# Testis expressed 30 (TEX30) in Gallus gallus [A0A8V0XU72]

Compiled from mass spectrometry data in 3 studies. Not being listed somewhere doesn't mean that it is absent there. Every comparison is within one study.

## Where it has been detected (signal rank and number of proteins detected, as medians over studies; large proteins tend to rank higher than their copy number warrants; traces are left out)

DT40 cells: no. 2000 of 4100 (1 study)
chondrogenic micromass culture: no. 3700 of 5900 (1 study)

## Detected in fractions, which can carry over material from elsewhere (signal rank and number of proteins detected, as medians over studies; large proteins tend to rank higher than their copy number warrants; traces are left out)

DT40 cells, chromatin: no. 1600 of 5700 (1 study)

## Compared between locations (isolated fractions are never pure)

Gallus gallus embryo cells | migrasomes (collagen) vs cell body | 1.5× lower (n=3)
Gallus gallus embryo cells | migrasomes (trypsin) vs cell body | 1.5× lower (n=2)